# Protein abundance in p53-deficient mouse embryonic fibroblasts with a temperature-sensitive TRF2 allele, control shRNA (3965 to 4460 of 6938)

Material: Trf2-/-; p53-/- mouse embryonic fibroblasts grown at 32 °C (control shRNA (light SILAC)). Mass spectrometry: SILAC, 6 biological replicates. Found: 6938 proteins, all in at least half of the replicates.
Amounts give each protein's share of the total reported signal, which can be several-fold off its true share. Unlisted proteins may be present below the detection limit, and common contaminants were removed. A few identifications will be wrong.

Cdca3: 8.5 ppm; Rbm5: 8.5 ppm; Tox4: 8.5 ppm; Map3k4: 8.5 ppm; Crbn: 8.5 ppm; Gphn: 8.5 ppm; Iqcb1: 8.5 ppm; Crebbp: 8.5 ppm; Mettl3: 8.5 ppm.
Nagk: 8.5 ppm; Noa1: 8.5 ppm; Coa6: 8.5 ppm; Ly6a: 8.5 ppm, seen in 5 of 6; Mkln1: 8.4 ppm; Oxa1l: 8.4 ppm; Mrps21: 8.4 ppm; Bckdk: 8.4 ppm; Mrpl40: 8.4 ppm.
Synpo: 8.4 ppm; Naa30: 8.4 ppm; Rilpl1: 8.4 ppm; Patl1: 8.4 ppm; Q3TQI7 (Splicing factor C9orf78 homolog): 8.4 ppm; Myo10: 8.4 ppm; Ints2: 8.4 ppm; Foxk1: 8.4 ppm; Irs2: 8.4 ppm.
Tulp3: 8.4 ppm; Serinc1: 8.4 ppm; Znf830: 8.3 ppm; Fndc3a: 8.3 ppm; Helb: 8.3 ppm; Sptlc2: 8.3 ppm; Elmo1: 8.3 ppm; Tsc2: 8.3 ppm; Isg20l2: 8.3 ppm.
Scaf4: 8.3 ppm; Pias4: 8.3 ppm; Map3k7: 8.3 ppm; Ift74: 8.3 ppm; Reep6: 8.2 ppm; Fbxo38: 8.2 ppm; Dpp7: 8.2 ppm; Mrpl22: 8.2 ppm; Ccnh: 8.2 ppm.
Pigk: 8.2 ppm; Ptcd1: 8.2 ppm; Cdca8: 8.2 ppm; Alg11: 8.2 ppm; Xrcc1: 8.2 ppm; Ggact: 8.2 ppm; Mrpl44: 8.2 ppm; Bphl: 8.2 ppm; Tns2: 8.2 ppm.
Fahd1: 8.2 ppm; Mettl1: 8.2 ppm; Nt5dc1: 8.1 ppm; Slc25a30: 8.1 ppm; Ociad2: 8.1 ppm; Spata31f1a: 8.1 ppm, seen in 3 of 6; Gpatch4: 8.1 ppm; Ndufs5: 8.1 ppm; Fbxo3: 8.1 ppm.
Agpat3: 8.1 ppm; Arhgap31: 8.1 ppm; Junb: 8.1 ppm; Ppcs: 8.1 ppm; Cttnbp2nl: 8.1 ppm; Mapre2: 8.1 ppm; Krtcap2: 8.1 ppm; Skp2: 8.1 ppm; Armc1: 8.1 ppm.
Map3k2: 8.1 ppm; Tbc1d1: 8 ppm; Riok1: 8 ppm; Ttc28: 8 ppm; Ints8: 8 ppm; Bcl7c: 8 ppm; Rimoc1: 8 ppm; Arl8a: 8 ppm; Rbm47: 8 ppm.
Tcf25: 8 ppm; Ttc5: 8 ppm; Polr3b: 8 ppm; Brat1: 8 ppm; Ift25: 8 ppm; Gins1: 8 ppm; Hirip3: 8 ppm; Ankrd50: 8 ppm; Tdrd3: 7.9 ppm.
Slc35b2: 7.9 ppm, seen in 5 of 6; Cggbp1: 7.9 ppm; Ttc4: 7.9 ppm; Mea1: 7.9 ppm; Mrpl16: 7.9 ppm; Elovl1: 7.9 ppm; Mtpap: 7.9 ppm; Kri1: 7.9 ppm; Spc25: 7.9 ppm.
Wdr55: 7.9 ppm; Ccdc25: 7.9 ppm; Pdp1: 7.9 ppm; Smyd2: 7.9 ppm; Ss18: 7.9 ppm; Nras: 7.9 ppm; Emb: 7.9 ppm; Stat1: 7.9 ppm; Edc3: 7.8 ppm.
Wfs1: 7.8 ppm; Mau2: 7.8 ppm; Cdk13: 7.8 ppm; Tor2a: 7.8 ppm; Mapre3: 7.8 ppm; Mrpl17: 7.8 ppm; Elp5: 7.8 ppm; Ephb4: 7.8 ppm; Med30: 7.8 ppm.
Knop1: 7.8 ppm; Wipf1: 7.8 ppm; Rpp38: 7.8 ppm; Trappc4: 7.8 ppm; Rnf214: 7.8 ppm; Dhx40: 7.8 ppm; Orc3: 7.8 ppm; Sccpdh: 7.7 ppm; Fastkd2: 7.7 ppm.
Osbpl6: 7.7 ppm; Tars2: 7.7 ppm; Vars2: 7.7 ppm; Pias2: 7.7 ppm; Itm2b: 7.7 ppm; Rfk: 7.7 ppm; LRWD1: 7.7 ppm; Aebp1: 7.7 ppm; Tmem65: 7.7 ppm.
Pygm: 7.7 ppm, seen in 5 of 6; Cd109: 7.7 ppm; Ubr3: 7.7 ppm; Itgb5: 7.7 ppm; Nusap1: 7.7 ppm; Cops7b: 7.6 ppm; Golga7: 7.6 ppm; Ccnt1: 7.6 ppm; Eif4enif1: 7.6 ppm.
Mrps11: 7.6 ppm; Uri1: 7.6 ppm; Ints11: 7.6 ppm; Morc3: 7.6 ppm; Arhgap21: 7.6 ppm; Eif2d: 7.6 ppm; Rab33b: 7.6 ppm; Vps39: 7.6 ppm; Abhd10: 7.6 ppm.
Custos: 7.6 ppm; Timm17b: 7.5 ppm; Lsm14b: 7.5 ppm; Hmgn1: 7.5 ppm; Scfd2: 7.5 ppm; Scaf1: 7.5 ppm; Bcr: 7.5 ppm; Trappc2l: 7.5 ppm; Mtcl1: 7.5 ppm.
Tut7: 7.5 ppm; Rad18: 7.5 ppm; Cuta: 7.5 ppm; Abt1: 7.5 ppm; Smg9: 7.5 ppm; Trmt61a: 7.5 ppm; Recql5: 7.5 ppm, seen in 4 of 6; Amot: 7.5 ppm; Mrtfa: 7.5 ppm.
Notch2: 7.5 ppm; Ipo8: 7.4 ppm; Mmab: 7.4 ppm; Pten: 7.4 ppm; Bag4: 7.4 ppm; Mtr: 7.4 ppm; Atp2c1: 7.4 ppm; Wbp4: 7.4 ppm; Brap: 7.4 ppm.
Slc33a1: 7.4 ppm; Mphosph8: 7.4 ppm; Rpia: 7.4 ppm; Sco1: 7.3 ppm; Pgk2: 7.3 ppm, seen in 4 of 6; Pde4d: 7.3 ppm; Raf1: 7.3 ppm; Macrod1: 7.3 ppm; Golga1: 7.3 ppm.
Hexim1: 7.3 ppm; Ankh: 7.3 ppm, seen in 5 of 6; Akap13: 7.3 ppm; Bsdc1: 7.3 ppm; Ttc9c: 7.3 ppm; Uqcc2: 7.3 ppm; Rpf1: 7.2 ppm; Tmem63a: 7.2 ppm; Afap1: 7.2 ppm.
Mettl2: 7.2 ppm; Ndufaf1: 7.2 ppm; Gcfc2: 7.2 ppm; Marf1: 7.2 ppm; Nudcd3: 7.2 ppm; Mtmr10: 7.2 ppm; Rassf2: 7.2 ppm; Coro7: 7.2 ppm; Nol8: 7.2 ppm.
Stk4: 7.2 ppm; Dyrk1a: 7.1 ppm; Med25: 7.1 ppm; Hcfc2: 7.1 ppm; Stk10: 7.1 ppm; Atp6v0a2: 7.1 ppm; Arhgap28: 7.1 ppm; Rtl8b: 7.1 ppm; Cdyl: 7.1 ppm.
Ndufb7: 7.1 ppm; Ngrn: 7.1 ppm; Med17: 7.1 ppm; Cpq: 7.1 ppm; Akt2: 7.1 ppm; Diaph3: 7.1 ppm; Gnai1: 7.1 ppm; Nme4: 7.1 ppm; Gkap1: 7.1 ppm.
Txlng: 7 ppm; Shcbp1: 7 ppm; Rufy2: 7 ppm; Slc12a9: 7 ppm; Q3U6N9 (UPF0488 protein C8orf33 homolog): 7 ppm; Lcmt2: 7 ppm; Mt2: 7 ppm; Sap30bp: 7 ppm; Sptlc1: 7 ppm.
Leng8: 7 ppm; Bcl2l1: 7 ppm; Tfdp1: 7 ppm; Spin1: 7 ppm; Mphosph6: 7 ppm; Araf: 7 ppm; Limd1: 6.9 ppm; Mpg: 6.9 ppm; Tmem87a: 6.9 ppm.
Rnf126: 6.9 ppm, seen in 5 of 6; Pvr: 6.9 ppm; Zfp930: 6.9 ppm, seen in 5 of 6; Cr1l: 6.9 ppm; Rpp40: 6.9 ppm; Kctd12: 6.9 ppm; Smad3: 6.9 ppm, seen in 4 of 6; Sipa1: 6.9 ppm; Ptbp2: 6.9 ppm.
Katna1: 6.9 ppm; Agap3: 6.9 ppm; Tmed1: 6.9 ppm; Xrcc4: 6.9 ppm; Cxcl12: 6.9 ppm; Vps18: 6.9 ppm; Atf7ip: 6.9 ppm; Fbxo2: 6.9 ppm; Ppp1r11: 6.9 ppm.
Steep1: 6.8 ppm; Rab3ip: 6.8 ppm; Isca2: 6.8 ppm; Ap3m2: 6.8 ppm; Phaf1: 6.8 ppm; Sin3b: 6.8 ppm; Isoc1: 6.8 ppm; Ppp2r5c: 6.8 ppm; Acyp1: 6.8 ppm.
Pik3r2: 6.8 ppm; Sap130: 6.8 ppm; Ralbp1: 6.8 ppm; Fcf1: 6.7 ppm; Elovl5: 6.7 ppm; Slc25a22: 6.7 ppm; Arhgef10: 6.7 ppm; Tbc1d10a: 6.7 ppm; Atp2b3: 6.7 ppm.
Mrpl2: 6.7 ppm; Zfp36l2: 6.7 ppm; Aldh5a1: 6.7 ppm; Arl6ip1: 6.7 ppm; Cdk14: 6.7 ppm; Hectd4: 6.7 ppm; Tst: 6.7 ppm; Ddrgk1: 6.7 ppm; Nck1: 6.7 ppm, seen in 5 of 6.
Maea: 6.7 ppm; Ythdc1: 6.7 ppm; Mtres1: 6.6 ppm; Dhx33: 6.6 ppm; Taco1: 6.6 ppm; Cep290: 6.6 ppm, seen in 5 of 6; Rmc1: 6.6 ppm, seen in 5 of 6; Med15: 6.6 ppm; Golga4: 6.6 ppm.
Eya3: 6.6 ppm; Tatdn1: 6.6 ppm; Stx17: 6.6 ppm; Ttk: 6.6 ppm; Plpp1: 6.6 ppm; Hdac7: 6.6 ppm; Pcca: 6.6 ppm; Tgfbr2: 6.6 ppm; Dnajc21: 6.6 ppm.
Rsl24d1: 6.6 ppm, seen in 5 of 6; Cep162: 6.6 ppm; Rigi: 6.6 ppm; Orc5: 6.6 ppm; Magee1: 6.6 ppm; Pam16: 6.5 ppm; Abhd11: 6.5 ppm; Becn1: 6.5 ppm; Yif1a: 6.5 ppm.
Drosha: 6.5 ppm, seen in 4 of 6; Myl9: 6.5 ppm, seen in 5 of 6; Khdc4: 6.5 ppm; Mrpl24: 6.5 ppm; Hemk2: 6.5 ppm; Mfn2: 6.5 ppm; Arfrp1: 6.5 ppm; Utp23: 6.4 ppm; Tarbp1: 6.4 ppm.
Mta3: 6.4 ppm; Kif1c: 6.4 ppm; Srpk2: 6.4 ppm; Srfbp1: 6.4 ppm; Med22: 6.4 ppm; Tspan8: 6.4 ppm; Ak6: 6.4 ppm; Naaa: 6.4 ppm, seen in 5 of 6; Calcoco1: 6.4 ppm.
Gpd1l: 6.4 ppm; Phc2: 6.4 ppm; Znfx1: 6.4 ppm; Ebf3: 6.4 ppm; Pnpla6: 6.3 ppm; Pank4: 6.3 ppm; Fanci: 6.3 ppm; Xpo6: 6.3 ppm; Rnaset2b/Rnaset2a: 6.3 ppm.
Uqcr11: 6.3 ppm, seen in 4 of 6; Abhd16a: 6.3 ppm; Ndufb4: 6.3 ppm; Tbc1d10b: 6.3 ppm; Osbpl2: 6.3 ppm; Nrp1: 6.3 ppm; Ccna2: 6.3 ppm; R3hdm4: 6.3 ppm; Golm2: 6.3 ppm.
Steap3: 6.3 ppm; Tgs1: 6.3 ppm; Psmg4: 6.3 ppm; Dapk3: 6.3 ppm; Vezf1: 6.3 ppm; Plcl2: 6.3 ppm; Atm: 6.3 ppm; Spryd4: 6.3 ppm; Nbdy: 6.3 ppm.
Cdk2ap1/Cdk2ap2: 6.2 ppm; Sigmar1: 6.2 ppm; Dph5: 6.2 ppm; Pgpep1: 6.2 ppm; Ecsit: 6.2 ppm; Nfya: 6.2 ppm; Smc5: 6.2 ppm; B3glct: 6.2 ppm; Apaf1: 6.2 ppm.
Acsl5: 6.2 ppm; Glb1: 6.2 ppm; Rint1: 6.2 ppm; Mkrn2: 6.2 ppm; Lrrc20: 6.2 ppm; Gtse1: 6.2 ppm; Rdh13: 6.2 ppm; Mical1: 6.2 ppm; Spc24: 6.1 ppm.
Maip1: 6.1 ppm; Sumf1: 6.1 ppm; Ppif: 6.1 ppm; Adar: 6.1 ppm, seen in 5 of 6; Arid4b: 6.1 ppm; Mpp7: 6.1 ppm; Dctpp1: 6.1 ppm; Mipep: 6.1 ppm; Elp6: 6.1 ppm.
Fam83h: 6.1 ppm; Vps13a: 6.1 ppm; Adgra2: 6.1 ppm; Ube2e3: 6.1 ppm, seen in 5 of 6; Espl1: 6.1 ppm; Mib1: 6.1 ppm; Hip1r: 6.1 ppm; Zfyve16: 6.1 ppm; Nfyc: 6.1 ppm.
Imp4: 6 ppm; Trp53rkb: 6 ppm; Fam120c: 6 ppm, seen in 5 of 6; Os9: 6 ppm; Bloc1s2: 6 ppm; Cdkn1b: 6 ppm; Cab39l: 6 ppm; Zmym2: 6 ppm; Ppp6r2: 6 ppm.
Numbl: 6 ppm; Ndc80: 6 ppm; Gpatch11: 6 ppm; Vps37a: 6 ppm; Urm1: 6 ppm; Usp16: 5.9 ppm; Aen: 5.9 ppm; Dgkh: 5.9 ppm; Dmxl1: 5.9 ppm.
Rmdn1: 5.9 ppm; Topbp1: 5.9 ppm; Nfx1: 5.9 ppm; Cnot8: 5.9 ppm; Sestd1: 5.9 ppm; Cep43: 5.9 ppm; Ercc3: 5.9 ppm; Nqo2: 5.9 ppm; Tle5: 5.9 ppm, seen in 5 of 6.
Yipf4: 5.9 ppm; Dnajb6: 5.9 ppm; Ngly1: 5.9 ppm; Trub2: 5.9 ppm; Acsf3: 5.9 ppm; Ate1: 5.9 ppm; Slc30a7: 5.9 ppm; Tmem9: 5.9 ppm; Rbl1: 5.9 ppm.
Sema3c: 5.9 ppm; Gorab: 5.9 ppm; Clcn5: 5.9 ppm; Akap8l: 5.9 ppm; Usp36: 5.9 ppm; Tprkb: 5.8 ppm; Dph1: 5.8 ppm; Slc39a7: 5.8 ppm, seen in 5 of 6; Pcyt2: 5.8 ppm.
Zmym3: 5.8 ppm; Rbmx2: 5.8 ppm; Tubgcp4: 5.8 ppm; Use1: 5.8 ppm; Usp48: 5.8 ppm; Gle1: 5.8 ppm; Zmym4: 5.8 ppm; Lgalsl: 5.8 ppm; Znf280c: 5.8 ppm.
Smap2: 5.8 ppm; Nrm: 5.8 ppm; Yrdc: 5.8 ppm; Ccdc90b: 5.8 ppm; Bnip2: 5.7 ppm; Bloc1s5: 5.7 ppm; Nme7: 5.7 ppm; Mindy3: 5.7 ppm; Tmem245: 5.7 ppm.
Bnip1: 5.7 ppm; Vti1a: 5.7 ppm; Sepsecs: 5.7 ppm, seen in 5 of 6; Kctd10: 5.7 ppm; Commd4: 5.7 ppm; Kbtbd2: 5.7 ppm; Emc6: 5.7 ppm; Ska3: 5.7 ppm, seen in 4 of 6; Celsr1: 5.7 ppm, seen in 5 of 6.
Txndc15: 5.7 ppm, seen in 5 of 6; Pxk: 5.7 ppm; Stau2: 5.7 ppm; Zdhhc13: 5.7 ppm; Rasa4: 5.7 ppm; Peg10: 5.7 ppm; Tcf20: 5.6 ppm; Brd7: 5.6 ppm; Fgd1: 5.6 ppm.
Eipr1: 5.6 ppm; Pgs1: 5.6 ppm; Aven: 5.6 ppm; Thg1l: 5.6 ppm; Gfm2: 5.6 ppm; Ndufb1: 5.6 ppm; Micall1: 5.6 ppm; Pdxp: 5.6 ppm; Nrf1: 5.6 ppm.
Eef2k: 5.6 ppm; Rabgap1l: 5.6 ppm; Ect2: 5.6 ppm; Znf771: 5.6 ppm; Arhgap12: 5.6 ppm; Foxp1: 5.6 ppm; Eef1akmt1: 5.6 ppm; Mocs2: 5.6 ppm; Ubap1: 5.5 ppm.
Pisd: 5.5 ppm.